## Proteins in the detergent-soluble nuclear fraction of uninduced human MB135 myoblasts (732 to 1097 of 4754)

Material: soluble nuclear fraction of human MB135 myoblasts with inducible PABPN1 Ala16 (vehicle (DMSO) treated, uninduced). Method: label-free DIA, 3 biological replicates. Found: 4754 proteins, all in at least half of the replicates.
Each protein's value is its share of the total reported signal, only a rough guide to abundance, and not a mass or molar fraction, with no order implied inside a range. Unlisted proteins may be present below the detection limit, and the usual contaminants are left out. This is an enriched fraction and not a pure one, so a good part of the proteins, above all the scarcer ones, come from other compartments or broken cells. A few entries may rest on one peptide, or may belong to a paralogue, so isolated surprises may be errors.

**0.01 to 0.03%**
AAAS: known location: nucleus and nuclear pore complex
ABCD3: known location: peroxisome
ACAT1: known location: mitochondrion
ADARB1: known location: nucleus and nucleolus
ADRM1: known location: cytoplasm and nucleus
AGPAT5: known location: endoplasmic reticulum and nucleus
AHCTF1: known location: cytoplasm and nucleus
ALDH18A1: known location: mitochondrion
AP2A2/AP2A1: known location: cell membrane and membrane
APOBEC3B: known location: nucleus
APRT: known location: cytoplasm
AQR: known location: nucleus and nucleoplasm
ARPC3: known location: cytoplasm and cytoskeleton
ATAD3A: known location: mitochondrion
ATAD3B/ATAD3A: known location: mitochondrion
ATP5MF: known location: mitochondrion
BAG2
BCL7C
C1QBP: known location: mitochondrion and nucleus
CALHM5: known location: membrane
CAV2: known location: nucleus and cytoplasm
CBFB: known location: nucleus
CCDC71
CCT6A: known location: cytoplasm
CCT7: known location: cytoplasm
CELF2: known location: nucleus and cytoplasm
CHTOP: known location: nucleus and nucleolus
CLTA: known location: cytoplasmic vesicle membrane and membrane
COL5A1: known location: secreted and extracellular space
CPSF3: known location: nucleus
CRTAP: known location: secreted and extracellular space
CSNK2B: known location: nucleus
CSTF2: known location: nucleus
CTNNB1: known location: cytoplasm and nucleus
CTNND1: known location: cell junction and adherens junction
CYB5R1: known location: membrane
DDOST: known location: endoplasmic reticulum
DDX18: known location: nucleus and nucleolus
DDX24: known location: cytoplasm and nucleus
DDX27: known location: nucleus and nucleolus
DDX42: known location: cytoplasm and nucleus
DDX54: known location: nucleus and nucleolus
DNAJA3: known location: mitochondrion and cytoplasm
DPYSL2: known location: cytoplasm and cytosol
DST: known location: cytoplasm and cytoskeleton
EIF1B/EIF1
EIF2AK2: known location: cytoplasm and nucleus
EIF2S1: known location: cytoplasm and stress granule
EIF3B: known location: cytoplasm and stress granule
EIF3E: known location: cytoplasm and nucleus
EIF3F: known location: cytoplasm
EIF3I: known location: cytoplasm
EIF4A2
ELAVL2/ELAVL1
EMG1: known location: nucleus and nucleolus
EPS8: known location: cytoplasm and cell cortex
ESD: known location: cytoplasm and cytoplasmic vesicle
FAM120A: known location: cytoplasm and cell membrane
FAM98A
FAM98B/FAM98A: known location: nucleus and cytoplasm
FGF2: known location: secreted and nucleus
FKBP3: known location: nucleus
FKBP5: known location: cytoplasm and nucleus
FLOT1: known location: cell membrane and endosome
FSCN1: known location: cytoplasm and cytosol
FTSJ3: known location: nucleus and nucleolus
GDI1: known location: cytoplasm and Golgi
GDI2: known location: cytoplasm and membrane
GNB2: known location: cytoplasm and perinuclear region
GNG12: known location: cell membrane
GSTP1: known location: cytoplasm and mitochondrion
H2AX/H2AC21: known location: nucleus and chromosome
HEATR1: known location: nucleus and nucleolus
HSPA14: known location: cytoplasm and cytosol
HSPA6
HSPE1: known location: mitochondrion
HTRA3: known location: secreted
IMP3: known location: nucleus and nucleolus
IMPDH2: known location: cytoplasm and nucleus
KANK2: known location: cytoplasm and mitochondrion
KCTD12: known location: presynaptic cell membrane and postsynaptic cell membrane
KDM1A: known location: nucleus and chromosome
KLHL41: known location: cytoplasm and cytoskeleton
KPNA3/KPNA4: known location: cytoplasm and nucleus
KPNA6/KPNA1
LAS1L: known location: nucleus and nucleolus
LCP1/PLS3: known location: cytoplasm and cytoskeleton
LSM2: known location: nucleus
LSM4: known location: nucleus
LSM6: known location: cytoplasm and nucleus
MCM5: known location: nucleus and chromosome
MCM7: known location: nucleus and chromosome
MCTS1: known location: cytoplasm
MDC1: known location: nucleus and chromosome
MDN1: known location: nucleus and nucleolus
METAP1: known location: cytoplasm
MIF: known location: secreted and cytoplasm
MME: known location: cell membrane
MRTO4: known location: nucleus and nucleolus
MSI2: known location: cytoplasm
MTA1: known location: nucleus and cytoplasm
MTCH1: known location: mitochondrion
MTX2: known location: mitochondrion
MYOF: known location: cell membrane and nucleus
NAPA: known location: cell membrane
NCBP3: known location: nucleus and cytoplasm
NDUFA11: known location: mitochondrion
NDUFS1: known location: mitochondrion
NDUFS2: known location: mitochondrion
NDUFS7: known location: mitochondrion
NECAP2: known location: cytoplasmic vesicle and clathrin-coated vesicle membrane
NOLC1: known location: nucleus and nucleolus
NUDT21: known location: nucleus and cytoplasm
NUFIP2: known location: nucleus and cytoplasm
NUP188: known location: nucleus and nuclear pore complex
NUP214: known location: nucleus and nuclear pore complex
OCIAD1: known location: endosome
OSTC: known location: endoplasmic reticulum and membrane
P4HA1: known location: endoplasmic reticulum
PALMD: known location: cytoplasm and cell projection
PAWR: known location: cytoplasm and nucleus
PBX1/PBX2: known location: nucleus
PCNA: known location: nucleus
PDLIM5: known location: postsynaptic density and presynapse
PGM1: known location: cytoplasm
PGRMC1: known location: microsome membrane and smooth endoplasmic reticulum membrane
PHB1: known location: mitochondrion and nucleus
PHF5A: known location: nucleus
PLGRKT: known location: cell membrane
PLP2: known location: membrane
PNN: known location: nucleus and cell junction
POGZ: known location: nucleus and chromosome
POLR1E: known location: nucleus and nucleolus
POLR2E: known location: nucleus and nucleolus
POLR2H: known location: nucleus and nucleolus
PPIG: known location: nucleus
PRDX5: known location: mitochondrion and cytoplasm
PRPF31: known location: nucleus and cajal body
PSMA4: known location: cytoplasm and nucleus
PSMA5: known location: cytoplasm and nucleus
PSMB2: known location: cytoplasm and nucleus
PSMB4: known location: cytoplasm and nucleus
PSMB5: known location: cytoplasm and nucleus
PSMD1
PSMD12
PSMD2
PSMD3
PSMD4
PTGES3: known location: cytoplasm
PWP2: known location: nucleus and nucleolus
RAB11B: known location: recycling endosome membrane and cytoplasmic vesicle
RAD21: known location: nucleus and chromosome
RAD23B: known location: nucleus and cytoplasm
RAD50: known location: nucleus and chromosome
RBBP5: known location: nucleus
RBM7: known location: nucleus and nucleoplasm
RMDN3: known location: mitochondrion and cytoplasm
RNH1: known location: cytoplasm and nucleus
RPF2: known location: nucleus and nucleolus
RPL32: known location: cytoplasm
RPL37A: known location: cytoplasm
RPL9: known location: cytoplasm
RRBP1: known location: endoplasmic reticulum
RRP1B: known location: nucleus and nucleolus
RTRAF: known location: nucleus and cytoplasm
RUNX2: known location: nucleus and cytoplasm
S100A10
SAP130: known location: nucleus
SCP2: known location: peroxisome and cytoplasm
SEC61A1: known location: endoplasmic reticulum
SEH1L: known location: chromosome and centromere
SEPTIN7: known location: cytoplasm and chromosome
SERPINB6: known location: cytoplasm
SFXN3: known location: mitochondrion
SKP1
SLC16A3: known location: cell membrane and basolateral cell membrane
SLC25A11: known location: mitochondrion
SLC25A24: known location: mitochondrion
SLC25A4/SLC25A6: known location: mitochondrion and membrane
SLC25A6: known location: mitochondrion and membrane
SLC2A1: known location: cell membrane and melanosome
SLTM: known location: nucleus
SMARCA4: known location: nucleus
SMARCA5: known location: nucleus and chromosome
SORBS1: known location: cell junction and adherens junction
SP100/SP140L: known location: nucleus and pml body
STIP1: known location: cytoplasm and nucleus
STT3A: known location: endoplasmic reticulum
SYMPK: known location: cytoplasm and cytoskeleton
TAF15: known location: nucleus and cytoplasm
TBL3: known location: nucleus and nucleolus
TCOF1: known location: nucleus and nucleolus
TECR: known location: endoplasmic reticulum
TEX10: known location: nucleus and nucleoplasm
THOC1: known location: nucleus and nucleoplasm
THOC5: known location: nucleus and cytoplasm
TNPO1: known location: cytoplasm and nucleus
TPX2: known location: nucleus and cytoplasm
TRIP12: known location: nucleus and nucleoplasm
TUBAL3/TUBA4A/TUBA1C: known location: cytoplasm and cytoskeleton
TXN: known location: nucleus and cytoplasm
UBE2N: known location: nucleus and cytoplasm
UGP2: known location: cytoplasm
UPF1: known location: cytoplasm and p-body
UQCRB: known location: mitochondrion
UQCRFS1: known location: mitochondrion
UTP15: known location: nucleus and nucleolus
WDR33: known location: nucleus
WDR43: known location: nucleus and nucleolus
WDR75: known location: nucleus and nucleolus
YWHAH
ZNF326: known location: nucleus
ZNF638: known location: nucleus
ZYX: known location: cytoplasm and cytoskeleton

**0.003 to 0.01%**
ACADSB: known location: mitochondrion
ACTN2: known location: cytoplasm and myofibril
ADH5: known location: cytoplasm
AHCY: known location: cytoplasm and melanosome
AK2: known location: mitochondrion
AKR1A1: known location: cytoplasm and cytosol
ALDH16A1
ARF4: known location: Golgi and membrane
ATP1A1: known location: cell membrane and basolateral cell membrane
ATP5F1D: known location: mitochondrion
ATP5PO: known location: mitochondrion
ATP6V0A1: known location: cytoplasmic vesicle and clathrin-coated vesicle membrane
ATP6V0D1: known location: membrane and lysosome
ATP6V1E1: known location: apical cell membrane and cytoplasmic vesicle
BCAP31: known location: endoplasmic reticulum
BCAS2: known location: nucleus and nucleolus
BRD3: known location: nucleus and chromosome
CACNA2D1: known location: membrane and cell membrane
CCT2: known location: cytoplasm
CCT4: known location: cytoplasm and melanosome
CDH15: known location: cell membrane
CHERP: known location: cytoplasm and perinuclear region
CHMP4B: known location: cytoplasm and cytosol
CHN1
CNBP: known location: nucleus and cytoplasm
COL8A1: known location: secreted and extracellular space
COPA: known location: cytoplasm and Golgi
COPB1: known location: cytoplasm and Golgi
CORO1A/CORO1C: known location: cytoplasm and cytoskeleton
CPSF6: known location: nucleus and nucleoplasm
CRNKL1: known location: nucleus
CSNK1A1: known location: cytoplasm and cytoskeleton
CSNK1D: known location: cytoplasm and nucleus
CTBP2: known location: nucleus and synapse
CYC1: known location: mitochondrion
DDX47: known location: nucleus and nucleolus
DLST: known location: mitochondrion and nucleus
DNMT1: known location: nucleus
DSTN
EDF1: known location: cytoplasm and nucleus
EEF1D: known location: nucleus
EHD4: known location: early endosome membrane and recycling endosome membrane
EIF2S2: known location: cytoplasm and cytosol
EIF3K: known location: nucleus and cytoplasm
EIF4G1: known location: cytoplasm and nucleus
EPHA2/EPHB3: known location: cell membrane and cell projection
ERLIN1/ERLIN2: known location: endoplasmic reticulum
EXOSC2: known location: cytoplasm and nucleus
EXOSC9: known location: cytoplasm and nucleus
FITM1: known location: endoplasmic reticulum
GATAD2A: known location: nucleus and chromosome
GLYR1: known location: nucleus and chromosome
GPR89A/GPR89B: known location: Golgi
GPX8: known location: membrane
GYS1
HNRNPUL1: known location: nucleus
HSPA4: known location: cytoplasm
INTS7: known location: nucleus and chromosome
LMAN2: known location: endoplasmic reticulum and Golgi
LRP1: known location: cell membrane and membrane
LSM3: known location: nucleus
LYAR: known location: nucleus and nucleolus
MANF: known location: secreted and endoplasmic reticulum
MAP3K5: known location: cytoplasm and endoplasmic reticulum
MCM2: known location: nucleus and chromosome
MCM3AP: known location: nucleus and nuclear pore complex
MRC2: known location: membrane
MTHFD1: known location: cytoplasm
MYH10: known location: cell projection and lamellipodium
MYO3B: known location: cytoplasm and cytoskeleton
NCAM1: known location: cell membrane and secreted
NCBP1: known location: nucleus and cytoplasm
NCEH1: known location: cell membrane and microsome
NDUFA13: known location: mitochondrion and nucleus
NDUFA2: known location: mitochondrion
NDUFB10: known location: mitochondrion
NEGR1: known location: cell membrane
NIP7: known location: nucleus and nucleolus
NOL6: known location: nucleus and nucleolus
NOL9: known location: nucleus and nucleolus
NUP62: known location: nucleus and nuclear pore complex
P3H1: known location: endoplasmic reticulum and secreted
P4HA2: known location: endoplasmic reticulum
PA2G4: known location: cytoplasm and nucleus
PDAP1
PFN2: known location: cytoplasm and cytoskeleton
PGAM5: known location: mitochondrion
PLRG1: known location: nucleus
POLR2A: known location: nucleus and cytoplasm
POLR2B: known location: nucleus
PPAN: known location: nucleus and nucleolus
PPIH: known location: nucleus and cytoplasm
PRKCSH: known location: endoplasmic reticulum
PRPF3: known location: nucleus
PSMA2: known location: cytoplasm and nucleus
PSMD14
PSMD6
PURB: known location: nucleus
RAB5A/RAB5C/RAB5B: known location: cell membrane and early endosome membrane
RAB5C: known location: cell membrane and early endosome membrane
RARS1: known location: cytoplasm and cytosol
RBFOX2/RBFOX1: known location: nucleus and cytoplasm
RBM4B/RBM4: known location: nucleus and nucleolus
RDX: known location: cell membrane and cytoplasm
RFTN1: known location: cell membrane and cytoplasm
RGPD3/RGPD4
RPLP1
RRP9: known location: nucleus and nucleolus
RRS1: known location: nucleus and nucleolus
SCAF4: known location: nucleus
SEC22B: known location: endoplasmic reticulum and Golgi
SEC31A: known location: cytoplasm and cytoplasmic vesicle
SEC61B: known location: endoplasmic reticulum
SEPTIN6/SEPTIN11: known location: cytoplasm and cytoskeleton
SEPTIN9: known location: cytoplasm and cytoskeleton
SERPINB9: known location: cytoplasm
SET: known location: cytoplasm and cytosol
SMAD3/SMAD2: known location: cytoplasm and nucleus
SMCHD1: known location: chromosome
SNRPC: known location: nucleus
SOD2: known location: mitochondrion
SPARC: known location: secreted and extracellular space
SPCS3: known location: endoplasmic reticulum
SPECC1L: known location: cytoplasm and cytoskeleton
SREK1: known location: nucleus
SRP14: known location: cytoplasm
SRRM1: known location: nucleus
STRAP: known location: cytoplasm and nucleus
SYNE3: known location: nucleus and rough endoplasmic reticulum
TCP1: known location: cytoplasm and cytosol
TERT: known location: nucleus and nucleolus
THOC3: known location: nucleus
TIAL1: known location: nucleus and cytoplasm
TIMM13: known location: mitochondrion
TKT
TMED2: known location: cytoplasmic vesicle membrane and cytoplasmic vesicle
TMED9: known location: endoplasmic reticulum and Golgi
TNNT2
TOM1L2
TRIM24: known location: nucleus and cytoplasm
TUBA4B: known location: cytoplasm and cytoskeleton
TUBB3/TUBB6: known location: cytoplasm and cytoskeleton
TXNL1: known location: cytoplasm and nucleus
TXNL4A: known location: nucleus
TYMS: known location: nucleus and cytoplasm
USP7: known location: nucleus and cytoplasm
UTP20: known location: nucleus and nucleolus
UTP4: known location: nucleus and nucleolus
WDR5: known location: nucleus
ZC3H11A: known location: nucleus
ZCCHC8: known location: nucleus and nucleoplasm
ZW10: known location: cytoplasm and endoplasmic reticulum